**dnj-2 – DnaJ homolog dnj-2, Caenorhabditis elegans [Q17433]**

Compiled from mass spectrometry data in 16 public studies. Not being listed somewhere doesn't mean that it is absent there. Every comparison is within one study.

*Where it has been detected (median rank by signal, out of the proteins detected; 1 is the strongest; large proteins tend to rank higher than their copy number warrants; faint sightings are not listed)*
* larva — rank 1700 of 3300 (1 study)
* L4 larva — rank 2400 of 6000 (1 study)
* young adult — rank 2300 of 5200 (2 studies, 2100 to 2500)
* whole animal — rank 2400 of 5000 (3 studies, 280 to 2500)
* whole organism — rank 2400 of 5100 (3 studies, 2400 to 3000)
* whole body — rank 2600 of 5200 (5 studies, 1900 to 3300)
* gravid adult — rank 2300 of 3400 (1 study)

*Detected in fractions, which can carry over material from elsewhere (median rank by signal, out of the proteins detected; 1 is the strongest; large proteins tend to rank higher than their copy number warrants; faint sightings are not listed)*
* L4 larva, mitochondria — rank 1200 of 5900 (1 study)

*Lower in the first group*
* whole L1 larvae of Caenorhabditis elegans lin-52(n771) mutants | UV-B (60 mJ/cm2, 6 h) vs mock treatment | 3.8-fold (n=5)